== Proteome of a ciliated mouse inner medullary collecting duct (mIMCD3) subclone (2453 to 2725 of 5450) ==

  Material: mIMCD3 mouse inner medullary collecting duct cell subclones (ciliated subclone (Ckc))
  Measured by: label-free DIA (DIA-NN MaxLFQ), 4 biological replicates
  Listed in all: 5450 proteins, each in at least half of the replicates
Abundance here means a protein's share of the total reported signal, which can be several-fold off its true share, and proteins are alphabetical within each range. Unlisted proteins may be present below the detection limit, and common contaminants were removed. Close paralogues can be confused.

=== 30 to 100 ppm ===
Protein AATF (Aatf) [Q9JKX4]; ATP-binding cassette sub-family F member 1 (Abcf1) [Q6P542]; Acyl-CoA-binding domain-containing protein 6 (Acbd6) [Q9D061]; Acyl-coenzyme A thioesterase 8 (Acot8) [P58137]; Medium-chain acyl-CoA ligase ACSF2, mitochondrial (Acsf2) [Q8VCW8]; Long-chain-fatty-acid--CoA ligase 1 (Acsl1) [P41216]; Actin-related protein 10 (Actr10) [Q9QZB7]; A disintegrin and metalloproteinase with thrombospondin motifs 5 (Adamts5) [Q9R001]; Acireductone dioxygenase (Adi1) [Q99JT9].
Mitochondrial inner membrane m-AAA protease component AFG3L1 (Afg3l1) [Q920A7]; Arf-GAP with GTPase, ANK repeat and PH domain-containing protein 1 (Agap1) [Q8BXK8]; Arf-GAP with GTPase, ANK repeat and PH domain-containing protein 3 (Agap3) [Q8VHH5]; Delta-1-pyrroline-5-carboxylate dehydrogenase, mitochondrial (Aldh4a1) [Q8CHT0]; AP-3 complex subunit mu-1 (Ap3m1) [Q9JKC8]; ADP-ribosylation factor GTPase-activating protein 1 (Arfgap1) [Q9EPJ9]; Rho guanine nucleotide exchange factor 16 (Arhgef16) [Q3U5C8]; ADP-ribosylation factor-like protein 1 (Arl1) [P61211]; ADP-ribosylation factor-like protein 6-interacting protein 4 (Arl6ip4) [Q9JM93].
Armadillo repeat-containing protein 8 (Armc8) [Q9DBR3]; ATP synthase F(0) complex subunit f, mitochondrial (Atp5mf) [P56135]; V-type proton ATPase subunit F (Atp6v1f) [Q9D1K2]; Methylglutaconyl-CoA hydratase, mitochondrial (Auh) [Q9JLZ3]; Small ribosomal subunit protein mS38 (Aurkaip1) [Q9DCJ7]; Apoptosis regulator BAX (Bax) [Q07813]; B-cell receptor-associated protein 31 (Bcap31) [Q61335]; Breast cancer anti-estrogen resistance protein 1 (Bcar1) [Q61140]; Branched-chain-amino-acid aminotransferase, cytosolic (Bcat1) [P24288].
BRO1 domain-containing protein BROX (Brox) [Q8K2Q7]; Bone marrow stromal antigen 2 (Bst2) [Q8R2Q8]; Complement component 1 Q subcomponent-binding protein, mitochondrial (C1qbp) [O35658]; Carbonic anhydrase 5B, mitochondrial (Ca5b) [Q9QZA0]; Cell adhesion molecule 1 (Cadm1) [Q8R5M8]; Caspase-6 (Casp6) [O08738]; E3 ubiquitin-protein ligase Hakai (Cbll1) [Q9JIY2]; Serine/threonine-protein kinase MRCK gamma (Cdc42bpg) [Q80UW5]; Parafibromin (Cdc73) [Q8JZM7].
Cadherin-3 (Cdh3) [P10287]; CDK5 regulatory subunit-associated protein 3 (Cdk5rap3) [Q99LM2]; Cyclin-dependent kinase 6 (Cdk6) [Q64261]; Cingulin-like protein 1 (Cgnl1) [Q6AW69]; Cold-inducible RNA-binding protein (Cirbp) [P60824]; CDGSH iron-sulfur domain-containing protein 3, mitochondrial (Cisd3) [B1AR13]; Dual specificity protein kinase CLK2 (Clk2) [O35491]; Citramalyl-CoA lyase, mitochondrial (Clybl) [Q8R4N0]; Conserved oligomeric Golgi complex subunit 5 (Cog5) [Q8C0L8].
COMM domain-containing protein 3 (Commd3) [Q63829]; COMM domain-containing protein 8 (Commd8) [Q9CZG3]; COP9 signalosome complex subunit 7a (Cops7a) [Q9CZ04]; Carboxypeptidase E (Cpe) [Q00493]; Quinone oxidoreductase-like protein 1 (Cryzl1) [Q921W4]; Casein kinase I isoform epsilon (Csnk1e) [Q9JMK2]; Spliceosome-associated protein CWC27 homolog (Cwc27) [Q3TKY6]; Probable ATP-dependent RNA helicase DDX47 (Ddx47) [Q9CWX9]; DENN domain-containing protein 10 (Dennd10) [Q9D8N2].
Protein diaphanous homolog 1 (Diaph1) [O08808]; DNA (cytosine-5)-methyltransferase 1 (Dnmt1) [P13864]; Dedicator of cytokinesis protein 1 (Dock1) [Q8BUR4]; Kinetochore-associated protein DSN1 homolog (Dsn1) [Q9CYC5]; Dystrobrevin beta (Dtnb) [O70585]; Enoyl-CoA delta isomerase 2 (Eci2) [Q9WUR2]; Elongator complex protein 2 (Elp2) [Q91WG4]; Bis(5'-adenosyl)-triphosphatase enpp4 (Enpp4) [Q8BTJ4]; Ectonucleotide pyrophosphatase/phosphodiesterase family member 5 (Enpp5) [Q9EQG7].
3'-5' exoribonuclease 1 (Eri1) [Q7TMF2]; ERI1 exoribonuclease 3 (Eri3) [Q8C460]; Acyl-CoA (8-3)-desaturase (Fads1) [Q920L1]; Protein FAM185A (Fam185a) [Q7TPD2]; Fatty acyl-CoA reductase 1 (Far1) [Q922J9]; Protocadherin Fat 3 (Fat3) [Q8BNA6]; F-box only protein 30 (Fbxo30) [Q8BJL1]; Four and a half LIM domains protein 3 (Fhl3) [Q9R059]; Fragile X messenger ribonucleoprotein 1 (Fmr1) [P35922].
Forkhead box protein K2 (Foxk2) [Q3UCQ1]; FERM domain-containing protein 8 (Frmd8) [Q3UFK8]; Follistatin (Fst) [P47931]; Growth/differentiation factor 15 (Gdf15) [Q9Z0J7]; Gem-associated protein 2 (Gemin2) [Q9CQQ4]; Ribosome-releasing factor 2, mitochondrial (Gfm2) [Q8R2Q4]; Glycerol kinase (Gk) [Q64516]; Guanine nucleotide-binding protein G(q) subunit alpha (Gnaq) [P21279]; Golgin subfamily A member 1 (Golga1) [Q9CW79].
Golgi membrane protein 1 (Golm1) [Q91XA2]; Phospholipid hydroperoxide glutathione peroxidase GPX4 (Gpx4) [O70325]; GrpE protein homolog 2, mitochondrial (Grpel2) [O88396]; Haloacid dehalogenase-like hydrolase domain-containing protein 2 (Hdhd2) [Q3UGR5]; Haloacid dehalogenase-like hydrolase domain-containing protein 3 (Hdhd3) [Q9CYW4]; Haloacid dehalogenase-like hydrolase domain-containing 5 (Hdhd5) [Q91WM2]; E3 ubiquitin-protein ligase HECTD1 (Hectd1) [Q69ZR2]; Protein HGH1 homolog (Hgh1) [Q8C3I8]; Heat shock factor-binding protein 1 (Hsbp1) [Q9CQZ1].
E3 ubiquitin-protein ligase HUWE1 (Huwe1) [Q7TMY8]; Isoamyl acetate-hydrolyzing esterase 1 homolog (Iah1) [Q9DB29]; Inhibitor of nuclear factor kappa-B kinase-interacting protein (Ikbip) [Q9DBZ1]; Integrator complex subunit 4 (Ints4) [Q8CIM8]; Integrator complex subunit 5 (Ints5) [Q8CHT3]; Integrator complex subunit 7 (Ints7) [Q7TQK1]; Interferon regulatory factor 2-binding protein 2 (Irf2bp2) [E9Q1P8]; Integrin alpha-6 (Itga6) [Q61739]; Integrin beta-4 (Itgb4) [A2A863].
Integrin beta-5 (Itgb5) [O70309]; Intersectin-1 (Itsn1) [Q9Z0R4]; Transcription factor JunB (Junb) [P09450]; Kinesin-like protein KIF20A (Kif20a) [P97329]; KIF-binding protein (Kifbp) [Q6ZPU9]; Kinesin-like protein KIFC1 (Kifc1) [Q9QWT9]; Kinesin light chain 1 (Klc1) [O88447]; Kinetochore-associated protein 1 (Kntc1) [Q8C3Y4]; Importin subunit alpha-5 (Kpna1) [Q60960].
La-related protein 1 (Larp1) [Q6ZQ58]; VIP36-like protein (Lman2l) [P59481]; Protein LSM14 homolog B (Lsm14b) [Q8CGC4]; Epididymis-specific alpha-mannosidase (Man2b2) [O54782]; MAP kinase-activated protein kinase 2 (Mapkapk2) [P49138]; Protein max (Max) [P28574]; Muscleblind-like protein 2 (Mbnl2) [Q8C181]; Mini-chromosome maintenance complex-binding protein (Mcmbp) [Q8R3C0]; Mediator of RNA polymerase II transcription subunit 22 (Med22) [Q62276].
7SK snRNA methylphosphate capping enzyme (Mepce) [Q8K3A9]; Multiple inositol polyphosphate phosphatase 1 (Minpp1) [Q9Z2L6]; Myeloid leukemia factor 2 (Mlf2) [Q99KX1]; Mixed lineage kinase domain-like protein (Mlkl) [Q9D2Y4]; U3 small nucleolar ribonucleoprotein protein MPP10 (Mphosph10) [Q810V0]; Double-strand break repair protein MRE11 (Mre11) [Q61216]; Large ribosomal subunit protein uL10m (Mrpl10) [Q3TBW2]; Large ribosomal subunit protein mL44 (Mrpl44) [Q9CY73]; Large ribosomal subunit protein bL9m (Mrpl9) [Q99N94].
Mesothelin (Msln) [Q61468]; Translation initiation factor IF-3, mitochondrial (Mtif3) [Q9CZD5]; Myotrophin (Mtpn) [P62774]; Unconventional myosin-Id (Myo1d) [Q5SYD0]; N-acetyl-D-glucosamine kinase (Nagk) [Q9QZ08]; NADH dehydrogenase [ubiquinone] 1 beta subcomplex subunit 3 (Ndufb3) [Q9CQZ6]; Adaptin ear-binding coat-associated protein 2 (Necap2) [Q9D1J1]; H/ACA ribonucleoprotein complex subunit 2 (Nhp2) [Q9CRB2]; Notchless protein homolog 1 (Nle1) [Q8VEJ4].
Nucleoside diphosphate kinase homolog 7 (Nme7) [Q9QXL8]; Nucleolar protein 11 (Nol11) [Q8BJW5]; Nuclear respiratory factor 1 (Nrf1) [Q9WU00]; 5'(3')-deoxyribonucleotidase, cytosolic type (Nt5c) [Q9JM14]; Cytosolic purine 5'-nucleotidase (Nt5c2) [Q3V1L4]; ADP-ribose pyrophosphatase, mitochondrial (Nudt9) [Q8BVU5]; Protein numb homolog (Numb) [Q9QZS3]; Nucleoredoxin (Nxn) [P97346]; ADP-ribose glycohydrolase OARD1 (Oard1) [Q8R5F3].
Obscurin-like protein 1 (Obsl1) [D3YYU8]; Origin recognition complex subunit 4 (Orc4) [O88708]; Mitochondrial inner membrane protein OXA1L (Oxa1l) [Q8BGA9]; Oxidation resistance protein 1 (Oxr1) [Q4KMM3]; Polyadenylate-binding protein-interacting protein 1 (Paip1) [Q8VE62]; Protein PALS1 (Pals1) [Q9JLB2]; Poly(A) polymerase alpha (Papola) [Q61183]; Poly(A)-specific ribonuclease PARN (Parn) [Q8VDG3]; Poly [ADP-ribose] polymerase 1 (Parp1) [P11103].
PRKC apoptosis WT1 regulator protein (Pawr) [Q925B0]; Lymphokine-activated killer T-cell-originated protein kinase (Pbk) [Q9JJ78]; Pyruvate carboxylase, mitochondrial (Pc) [Q05920]; mRNA (2'-O-methyladenosine-N(6)-)-methyltransferase (Pcif1) [P59114]; Pericentriolar material 1 protein (Pcm1) [Q9R0L6]; Procollagen C-endopeptidase enhancer 1 (Pcolce) [Q61398]; Choline-phosphate cytidylyltransferase A (Pcyt1a) [P49586]; Programmed cell death protein 2 (Pdcd2) [P46718]; Sister chromatid cohesion protein PDS5 homolog A (Pds5a) [Q6A026].
Prefoldin subunit 5 (Pfdn5) [Q9WU28]; Phosphoglucomutase-1 (Pgm1) [Q9D0F9]; Phosphatase and actin regulator 4 (Phactr4) [Q501J7]; Pleckstrin homology-like domain family B member 2 (Phldb2) [Q8K1N2]; GPI-anchor transamidase component PIGT (Pigt) [Q8BXQ2]; PIH1 domain-containing protein 1 (Pih1d1) [Q9CQJ2]; Protein PIMREG (Pimreg) [Q8BFY7]; Phosphatidylinositol 4-phosphate 5-kinase type-1 alpha (Pip5k1a) [P70182]; Phosphatidylserine decarboxylase proenzyme, mitochondrial (Pisd) [Q8BSF4].
Membrane-associated phosphatidylinositol transfer protein 1 (Pitpnm1) [O35954]; Serine/threonine-protein kinase N2 (Pkn2) [Q8BWW9]; Phospholipid scramblase 1 (Plscr1) [Q9JJ00]; Plexin-A1 (Plxna1) [P70206]; Polymerase delta-interacting protein 3 (Poldip3) [Q8BG81]; DNA polymerase epsilon subunit 2 (Pole2) [O54956]; Protein phosphatase 1A (Ppm1a) [P49443]; RelA-associated inhibitor (Ppp1r13l) [Q5I1X5]; Protein phosphatase inhibitor 2 (Ppp1r2) [Q9DCL8].
Protein phosphatase 1 regulatory subunit 21 (Ppp1r21) [Q3TDD9]; Serine/threonine-protein phosphatase 4 regulatory subunit 1 (Ppp4r1) [Q8K2V1]; Prolyl endopeptidase-like (Prepl) [Q8C167]; Protein kinase C delta type (Prkcd) [P28867]; Ribose-phosphate pyrophosphokinase 2 (Prps2) [Q9CS42]; Exopolyphosphatase PRUNE1 (Prune1) [Q8BIW1]; Prostaglandin reductase 1 (Ptgr1) [Q91YR9]; Tyrosine-protein phosphatase non-receptor type 14 (Ptpn14) [Q62130]; Receptor-type tyrosine-protein phosphatase F (Ptprf) [A2A8L5].
Uncharacterized protein C1orf198 homolog (Q8C3W1); Uncharacterized protein C6orf132 homolog (Q91Z58); UPF0449 protein C19orf25 homolog (Q9D7E4); Ras-related protein Rab-23 (Rab23) [P35288]; Ras-related protein Rab-31 (Rab31) [Q921E2]; Rab3 GTPase-activating protein non-catalytic subunit (Rab3gap2) [Q8BMG7]; Geranylgeranyl transferase type-2 subunit alpha (Rabggta) [Q9JHK4]; Ran-binding protein 10 (Ranbp10) [Q6VN19]; RNA-binding protein 12 (Rbm12) [Q8R4X3].
RNA exonuclease 4 (Rexo4) [Q6PAQ4]; Riboflavin kinase (Rfk) [Q8CFV9]; Rho-related GTP-binding protein RhoB (Rhob) [P62746]; Mitochondrial Rho GTPase 2 (Rhot2) [Q8JZN7]; E3 ubiquitin-protein ligase RING1 (Ring1) [O35730]; Aminopeptidase B (Rnpep) [Q8VCT3]; Ribosome production factor 2 homolog (Rpf2) [Q9JJ80]; Ribose-5-phosphate isomerase (Rpia) [P47968]; Ribosomal protein eL22-like 1 (Rpl22l1) [Q9D7S7].
Large ribosomal subunit protein uL30-like 1 (Rpl7l1) [Q9D8M4]; Ras-related GTP-binding protein A (Rraga) [Q80X95]; Ras suppressor protein 1 (Rsu1) [Q01730]; RNA polymerase-associated protein RTF1 homolog (Rtf1) [A2AQ19]; RUN and FYVE domain-containing protein 1 (Rufy1) [Q8BIJ7]; Protein S100-A13 (S100a13) [P97352]; Phosphatidylinositol-3-phosphatase SAC1 (Sacm1l) [Q9EP69]; Histone deacetylase complex subunit SAP30 (Sap30) [O88574]; Serine--tRNA ligase, mitochondrial (Sars2) [Q9JJL8].
SR-related and CTD-associated factor 8 (Scaf8) [Q6DID3]; Lysosome membrane protein 2 (Scarb2) [O35114]; 45 kDa calcium-binding protein (Sdf4) [Q61112]; Succinate dehydrogenase [ubiquinone] iron-sulfur subunit, mitochondrial (Sdhb) [Q9CQA3]; Translocation protein SEC62 (Sec62) [Q8BU14]; Selenoprotein F (Selenof) [Q9ERR7]; Semaphorin-3E (Sema3e) [P70275]; Splicing factor, suppressor of white-apricot homolog (Sfswap) [Q3USH5]; SHC SH2 domain-binding protein 1 (Shcbp1) [Q9Z179].
Protein Shroom4 (Shroom4) [Q1W617]; Paired amphipathic helix protein Sin3a (Sin3a) [Q60520]; Sickle tail protein (Skt) [A2AQ25]; Mothers against decapentaplegic homolog 2 (Smad2) [Q62432]; Synaptosomal-associated protein 47 (Snap47) [Q8R570]; Sorting nexin-5 (Snx5) [Q9D8U8]; Vinexin (Sorbs3) [Q9R1Z8]; Striatin-4 (Strn4) [P58404]; Dolichyl-diphosphooligosaccharide--protein glycosyltransferase subunit STT3A (Stt3a) [P46978].
Syntaxin-7 (Stx7) [O70439]; Syntaxin-binding protein 3 (Stxbp3) [Q60770]; Sin3 histone deacetylase corepressor complex component SDS3 (Suds3) [Q8BR65]; Synaptogyrin-1 (Syngr1) [O55100]; Synergin gamma (Synrg) [Q5SV85]; Transcription initiation factor TFIID subunit 5 (Taf5) [Q8C092]; Transcription initiation factor TFIID subunit 9 (Taf9) [Q8VI33]; Phosphatidate cytidylyltransferase, mitochondrial (Tamm41) [Q3TUH1]; TBC1 domain family member 10A (Tbc1d10a) [P58802].
Transducin beta-like protein 2 (Tbl2) [Q9R099]; Transcriptional enhancer factor TEF-5 (Tead3) [P70210]; tRNA (guanine(6)-N(2))-methyltransferase THUMP3 (Thumpd3) [P97770]; Tight junction-associated protein 1 (Tjap1) [Q9DCD5]; TOM1-like protein 1 (Tom1l1) [Q923U0]; Torsin-1A-interacting protein 2 (Tor1aip2) [Q8BYU6]; Trafficking protein particle complex subunit 2-like protein (Trappc2l) [Q9JME7]; Trafficking protein particle complex subunit 5 (Trappc5) [Q9CQA1]; Tripartite motif-containing protein 16 (Trim16) [Q99PP9].
E3 ubiquitin-protein ligase TRIM32 (Trim32) [Q8CH72]; tRNA (guanine(26)-N(2))-dimethyltransferase (Trmt1) [Q3TX08]; Pre-rRNA-processing protein TSR1 homolog (Tsr1) [Q5SWD9]; Thiosulfate sulfurtransferase (Tst) [P52196]; Twisted gastrulation protein homolog 1 (Twsg1) [Q9EP52]; Ubiquitin-conjugating enzyme E2 C (Ube2c) [Q9D1C1]; Ubiquitin carboxyl-terminal hydrolase 46 (Usp46) [P62069]; Vesicle-associated membrane protein-associated protein B (Vapb) [Q9QY76]; Deubiquitinating protein VCPIP1 (Vcpip1) [Q8CDG3].
Vacuolar protein sorting-associated protein 16 homolog (Vps16) [Q920Q4]; Vacuolar protein sorting-associated protein 26C (Vps26c) [O35075]; Vacuolar protein sorting-associated protein 51 homolog (Vps51) [Q3UVL4]; V-set and immunoglobulin domain-containing protein 10 (Vsig10) [D3YX43]; Vesicle transport through interaction with t-SNAREs homolog 1B (Vti1b) [O88384]; von Willebrand factor A domain-containing protein 8 (Vwa8) [Q8CC88]; Protein Wiz (Wiz) [O88286]; YTH domain-containing family protein 1 (Ythdf1) [P59326]; Zinc finger C2HC domain-containing protein 1A (Zc2hc1a) [Q8BJH1].
Zinc finger RNA-binding protein (Zfr) [O88532]; Zinc finger MYM-type protein 4 (Zmym4) [A2A791]; Centromere/kinetochore protein zw10 homolog (Zw10) [O54692].